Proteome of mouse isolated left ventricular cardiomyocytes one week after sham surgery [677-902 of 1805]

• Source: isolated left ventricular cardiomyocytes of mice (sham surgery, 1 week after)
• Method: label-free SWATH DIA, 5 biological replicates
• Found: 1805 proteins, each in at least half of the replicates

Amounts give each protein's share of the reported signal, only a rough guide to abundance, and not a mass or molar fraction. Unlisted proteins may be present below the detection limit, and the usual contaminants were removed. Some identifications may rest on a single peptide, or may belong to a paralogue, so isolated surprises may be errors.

symbol,description,abundance (ppm)
Cndp2,Cytosolic non-specific dipeptidase,97
Eml2,Echinoderm microtubule-associated protein-like 2,97
Isoc1,Isochorismatase domain-containing protein 1,96
Psmd13,26S proteasome non-ATPase regulatory subunit 13,95
mt-Nd2,NADH-ubiquinone oxidoreductase chain 2,95
Bcl2l13,Bcl-2-like protein 13,95
Fahd1,"Oxaloacetate tautomerase FAHD1, mitochondrial",95
Rpl13,Large ribosomal subunit protein eL13,94
Fhl1,"Four and a half LIM domains 1, isoform CRA_b (Four and a half LIM domains protein 1)",94
Map3k20,Mitogen-activated protein kinase kinase kinase 20,94
Psmd11,26S proteasome non-ATPase regulatory subunit 11,94
Tomm40,Mitochondrial import receptor subunit TOM40 homolog,93
Eif3e,Eukaryotic translation initiation factor 3 subunit E,93
Gpaa1,Glycosylphosphatidylinositol anchor attachment 1 protein,93
Iars1,"Isoleucine--tRNA ligase, cytoplasmic",92
Tmx2,Thioredoxin-related transmembrane protein 2,92
Sars,"Serine--tRNA ligase, cytoplasmic (Seryl-aminoacyl-tRNA synthetase, isoform CRA_b)",92
Rpl23,Large ribosomal subunit protein uL14,92
Myo18a,Unconventional myosin-XVIIIa,91
Eif4a2,Eukaryotic initiation factor 4A-II,91
Rps12,Small ribosomal subunit protein eS12,91
Cct6a,T-complex protein 1 subunit zeta,91
Eif3a,Eukaryotic translation initiation factor 3 subunit A,91
Hagh,"Hydroxyacyl glutathione hydrolase (Hydroxyacylglutathione hydrolase, mitochondrial)",90
Pgls,6-phosphogluconolactonase,90
Arf3,ADP-ribosylation factor 3,90
As3mt,Arsenite methyltransferase,90
Nlrx1,NLR family member X1,90
Mmaa,"Methylmalonic aciduria type A homolog, mitochondrial",89
Pcbp2,Poly(rC)-binding protein 2,89
Tubb5,Tubulin beta-5 chain,89
Dnajc11,DnaJ homolog subfamily C member 11,89
Abcb7,"Iron-sulfur clusters transporter ABCB7, mitochondrial",89
Flot1,Flotillin-1,89
Pa2g4,Proliferation-associated 2G4 (Proliferation-associated protein 2G4),89
Map4,Microtubule-associated protein 4,89
Flot2,"Flotillin 2, isoform CRA_a (Flotillin-2)",89
Qdpr,Dihydropteridine reductase,88
Ppp2r5d,Serine/threonine-protein phosphatase 2A 56 kDa regulatory subunit,88
Fbn1,Fibrillin-1,88
Mgll,Monoglyceride lipase,88
Gm20431,Predicted gene 20431,88
Rtn3,Reticulon-3,87
Mrpl38,Large ribosomal subunit protein mL38,87
Rab1a,Ras-related protein Rab-1A,87
Pgp,Glycerol-3-phosphate phosphatase,87
Sdhd,"Succinate dehydrogenase [ubiquinone] cytochrome b small subunit, mitochondrial",86
Hnrnph1,Heterogeneous nuclear ribonucleoprotein H,86
Prkar1a,cAMP-dependent protein kinase type I-alpha regulatory subunit,86
Psmc3,26S proteasome regulatory subunit 6A,85
Adsl,Adenylosuccinate lyase,85
Actn1,Alpha actinin 1a (Alpha-actinin-1),85
Rps23,Small ribosomal subunit protein uS12,85
Rock2,Rho-associated protein kinase (EC 2.7.11.1),84
Ilf2,Interleukin enhancer-binding factor 2,84
Nt5c3a,Cytosolic 5'-nucleotidase 3A,84
Ank3,Ankyrin-3,83
Rtcb,RNA-splicing ligase RtcB homolog,83
Pacsin3,Protein kinase C and casein kinase II substrate protein 3,83
Tars2,"Threonine--tRNA ligase, mitochondrial",83
Rps11,Small ribosomal subunit protein uS17,83
Psma2,Proteasome subunit alpha type-2,82
Tango2,D16H22S680E protein (Transport and Golgi organization 2 homolog),81
Rras,Ras-related protein R-Ras,81
Emc1,ER membrane protein complex subunit 1,81
Csrp1,Cysteine and glycine-rich protein 1,81
Gstm5,Glutathione S-transferase (EC 2.5.1.18),80
Fitm2,Acyl-coenzyme A diphosphatase FITM2,80
Ola1,Obg-like ATPase 1,80
Rab18,Ras-related protein Rab-18,80
Pxmp2,"Peroxisomal membrane protein 2 (Peroxisomal membrane protein 2, isoform CRA_a)",80
Hnrnpc,Heterogeneous nuclear ribonucleoproteins C1/C2,80
Mrps34,Small ribosomal subunit protein mS34,80
Alad,Delta-aminolevulinic acid dehydratase,79
Tecr,Gpsn2 protein (Very-long-chain enoyl-CoA reductase),79
Sept7,Septin-7,79
Actg2,"Actin, gamma-enteric smooth muscle",79
Asrgl1,Isoaspartyl peptidase/L-asparaginase,79
Fscn1,Fascin,79
Ube2m,NEDD8-conjugating enzyme Ubc12,79
Rpl27,Large ribosomal subunit protein eL27,79
Slc27a1,Long-chain fatty acid transport protein 1,78
Usp14,Ubiquitin carboxyl-terminal hydrolase 14,78
Cars2,"Probable cysteine--tRNA ligase, mitochondrial",78
Stip1,Stress-induced-phosphoprotein 1,78
Ppp2r5a,Serine/threonine-protein phosphatase 2A 56 kDa regulatory subunit alpha isoform,77
Fam162a,Protein FAM162A,77
Stt3a,Dolichyl-diphosphooligosaccharide--protein glycosyltransferase subunit STT3A,77
Hnrnpu,Heterogeneous nuclear ribonucleoprotein U,77
Ppp2r2a,Serine/threonine-protein phosphatase 2A 55 kDa regulatory subunit B alpha isoform,77
Arl6ip5,PRA1 family protein 3,77
Ppp1r7,Protein phosphatase 1 regulatory subunit 7,77
Bag3,BAG family molecular chaperone regulator 3,76
Parva,Alpha-parvin,76
Pacsin2,Protein kinase C and casein kinase substrate in neurons protein 2,76
Mtarc2,Mitochondrial amidoxime reducing component 2,76
Mtx1,Metaxin-1,75
Nfu1,"NFU1 iron-sulfur cluster scaffold homolog, mitochondrial",75
Vapa,Vesicle-associated membrane protein-associated protein A,75
Adipoq,Adiponectin,75
Ndufaf3,NADH dehydrogenase [ubiquinone] 1 alpha subcomplex assembly factor 3,75
Timmdc1,"Complex I assembly factor TIMMDC1, mitochondrial",74
Rpn2,Dolichyl-diphosphooligosaccharide--protein glycosyltransferase subunit 2,74
Actn4,Alpha-actinin-4,74
Pcmt1,Protein-L-isoaspartate O-methyltransferase (EC 2.1.1.77),74
Mrpl21,Large ribosomal subunit protein bL21m,74
Mrpl39,Large ribosomal subunit protein mL39,73
Mrps30,Large ribosomal subunit protein mL65,73
Mpst,3-mercaptopyruvate sulfurtransferase,73
Psmb5,Proteasome subunit beta type-5,73
Nadk2,"NAD kinase 2, mitochondrial",73
Ndufa5,NADH dehydrogenase [ubiquinone] 1 alpha subcomplex subunit 5,73
Gmpr,GMP reductase 1,73
Rab6a,Ras-related protein Rab-6A,73
Adh5,Alcohol dehydrogenase class-3,72
Dmac2l,"ATP synthase subunit s, mitochondrial",72
Ephx1,Epoxide hydrolase (EC 3.3.2.9),72
Cmpk1,UMP-CMP kinase,71
Kpnb1,Importin subunit beta-1,71
Nrap,Nebulin-related-anchoring protein,71
Acox1,Peroxisomal acyl-coenzyme A oxidase 1,71
Myl4,"Myosin light chain 4 (Myosin, light polypeptide 4)",71
Sgcb,Beta-sarcoglycan,71
Mrpl37,Large ribosomal subunit protein mL37,71
Tmx1,Thioredoxin-related transmembrane protein 1,70
Perm1,PGC-1 and ERR-induced regulator in muscle protein 1,70
Tpt1,Translationally-controlled tumor protein,70
Cmbl,Carboxymethylenebutenolidase homolog,70
Cab39,Calcium-binding protein 39,70
Rsu1,"Ras suppressor protein 1 (Ras suppressor protein 1, isoform CRA_b)",70
Erp44,Endoplasmic reticulum resident protein 44,70
Oxsr1,Serine/threonine-protein kinase OSR1,69
Synpo2l,Synaptopodin 2-like protein,69
Nsfl1c,NSFL1 cofactor p47,69
Rps19,40S ribosomal protein S19,69
Slc25a22,Mitochondrial glutamate carrier 1,69
Etf1,Eukaryotic peptide chain release factor subunit 1,68
Hnrnpa1,Heterogeneous nuclear ribonucleoprotein A1,68
Hnrnpl,Heterogeneous nuclear ribonucleoprotein L,68
Txndc17,Thioredoxin domain-containing protein 17,68
Ppid,Peptidyl-prolyl cis-trans isomerase D,68
Capzb,F-actin-capping protein subunit beta,68
Prkar2a,cAMP-dependent protein kinase type II-alpha regulatory subunit,68
Tbrg4,FAST kinase domain-containing protein 4,68
Gdi1,Rab GDP dissociation inhibitor alpha,67
Rpl11,Large ribosomal subunit protein uL5,67
Macroh2a1,Core histone macro-H2A.1,67
Cap1,Adenylyl cyclase-associated protein 1,66
Hdhd5,Haloacid dehalogenase-like hydrolase domain-containing 5,66
Mapk3,Mitogen-activated protein kinase 3,66
Gm10273,Mitochondrial import inner membrane translocase subunit TIM23,65
Gpx1,Glutathione peroxidase,65
Gls,"Glutaminase kidney isoform, mitochondrial",65
Maip1,"m-AAA protease-interacting protein 1, mitochondrial",65
Tecrl,"Trans-2,3-enoyl-CoA reductase-like",65
Aldh3a2,Aldehyde dehydrogenase,65
Abcc9,ATP-binding cassette sub-family C member 9,65
Rpl36,Large ribosomal subunit protein eL36,65
Srsf1,Serine/arginine-rich-splicing factor 1,65
Rps14,Small ribosomal subunit protein uS11,65
Sun2,SUN domain-containing protein 2,65
Serpinb6a,"Serine (or cysteine) peptidase inhibitor, clade B, member 6a",65
Tomm70,Mitochondrial import receptor subunit TOM70,64
Blvra,Biliverdin reductase A,64
Pgam1,Phosphoglycerate mutase 1,64
Ssbp1,"Single-stranded DNA binding protein 1 (Single-stranded DNA binding protein 1, isoform CRA_a) (Single-stranded DNA-binding protein, mitochondrial)",64
H1-0,Histone H1.0,64
Dctn2,Dynactin subunit 2,63
Erp29,Endoplasmic reticulum resident protein 29,63
Ube2n,Ubiquitin-conjugating enzyme E2 N,63
Jph2,Junctophilin-2,63
Ganab,Neutral alpha-glucosidase AB,63
Arl8b,ADP-ribosylation factor-like protein 8B,62
Slc12a7,Solute carrier family 12 member 7,62
Iqgap1,Ras GTPase-activating-like protein IQGAP1,62
Nudt2,Bis(5'-nucleosyl)-tetraphosphatase [asymmetrical],62
Acad11,Acyl-CoA dehydrogenase family member 11,62
Mvp,Major vault protein,62
Apmap,Adipocyte plasma membrane-associated protein,62
Msra,Mitochondrial peptide methionine sulfoxide reductase,62
Ppa1,Inorganic pyrophosphatase,62
Pafah1b2,Platelet-activating factor acetylhydrolase IB subunit beta,61
Copb2,Coatomer subunit beta',61
Tm9sf2,Transmembrane 9 superfamily member 2,61
Adck1,AarF domain-containing protein kinase 1,60
Stat3,Signal transducer and activator of transcription,60
Acp6,Lysophosphatidic acid phosphatase type 6,60
Kif5b,Kinesin-1 heavy chain,60
Clic4,Chloride intracellular channel protein 4,60
Palld,Palladin,59
Guf1,"Translation factor Guf1, mitochondrial",59
Cap2,Adenylyl cyclase-associated protein 2,59
Scp2,Sterol carrier protein 2,59
Hspg2,Basement membrane-specific heparan sulfate proteoglycan core protein,59
Me1,Malic enzyme,59
Tmlhe,"Trimethyllysine dioxygenase, mitochondrial",59
Timm29,Mitochondrial import inner membrane translocase subunit Tim29,59
Csnk2a1,Casein kinase II subunit alpha,59
Rpl31,"60S ribosomal protein L31 (MCG126194, isoform CRA_b)",59
Fundc2,FUN14 domain-containing protein 2,58
Ap2a1,AP-2 complex subunit alpha-1,58
Ptpn11,Tyrosine-protein phosphatase non-receptor type 11,58
Eef1b2,Eukaryotic translation elongation factor 1 beta 2,58
Gm6793,EG627828 protein (Predicted gene 6793),58
Glrx,Glutaredoxin-1,58
Tubb2a,Tubulin beta-2A chain,58
Vwa5a,von Willebrand factor A domain-containing protein 5A,58
Aldh7a1,Alpha-aminoadipic semialdehyde dehydrogenase,58
Lmnb1,Lamin-B1,57
Mars1,"Methionine--tRNA ligase, cytoplasmic",57
Rab12,Ras-related protein Rab-12,57
Bcs1l,Mitochondrial chaperone BCS1,57
Nudt7,Peroxisomal coenzyme A diphosphatase NUDT7,57
Txlnb,Beta-taxilin,57
Nt5dc3,5'-nucleotidase domain-containing protein 3,57
Ppp1cb,Serine/threonine-protein phosphatase PP1-beta catalytic subunit,57
Snrpd3,Small nuclear ribonucleoprotein Sm D3,57
Ube2d3,Ubiquitin-conjugating enzyme E2 D3,57
Rhot1,Mitochondrial Rho GTPase 1,56
Cox20,"Cytochrome c oxidase assembly protein COX20, mitochondrial",56
Dynll1,"Dynein light chain 1, cytoplasmic",56
Mrpl28,Large ribosomal subunit protein bL28m,56
Rtn4,Reticulon-4,56
Elavl1,ELAV-like protein 1,56
Hars2,"Histidine--tRNA ligase, mitochondrial",56
Xpnpep1,Xaa-Pro aminopeptidase 1,56